CTHT_0054640, proteasome endopeptidase complex, Chaetomium thermophilum [G0SBS7]

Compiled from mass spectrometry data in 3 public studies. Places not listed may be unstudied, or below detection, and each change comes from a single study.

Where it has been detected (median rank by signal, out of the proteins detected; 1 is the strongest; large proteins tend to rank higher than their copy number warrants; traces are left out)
cultured cells	#780 of 5000 (1 study)
mycelium	#1000 of 3700 (1 study)

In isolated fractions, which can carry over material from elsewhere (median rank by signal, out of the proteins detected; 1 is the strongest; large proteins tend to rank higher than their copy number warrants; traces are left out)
cultured cells, high-molecular-weight SEC fractions	#130 of 3000 (1 study)